**GARS (Diadenosine tetraphosphate synthetase) in Gallus gallus [Q5ZHR4]**

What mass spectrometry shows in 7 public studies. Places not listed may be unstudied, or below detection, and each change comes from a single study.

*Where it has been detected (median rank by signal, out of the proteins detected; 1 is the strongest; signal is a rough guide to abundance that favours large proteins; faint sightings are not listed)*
DT40 cells | #90 of 6100 (1 study)
bursa of Fabricius (Gallus gallus with Reticuloendotheliosis virus) | #260 of 5600 (1 study)
chondrogenic micromass culture | #480 of 5900 (1 study)
midbrain | #630 of 5800 (1 study)
skeletal muscle | #330 of 1000 (1 study)
liver | #600 of 1200 (1 study)
breast muscle | #800 of 1300 (1 study)

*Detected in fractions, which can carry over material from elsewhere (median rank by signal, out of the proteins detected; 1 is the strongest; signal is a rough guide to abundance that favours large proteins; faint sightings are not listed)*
pectoralis major muscle, sarcoplasmic reticulum | #340 of 1700 (1 study)

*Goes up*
day 15 vs day 1 of chondrogenic culture, in chondrogenic micromass cultures from chicken embryonic limb bud chondroprogenitor cells: 2.1× (n=3)
day 6 vs day 1 of chondrogenic culture, in chondrogenic micromass cultures from chicken embryonic limb bud chondroprogenitor cells: 1.6× (n=3)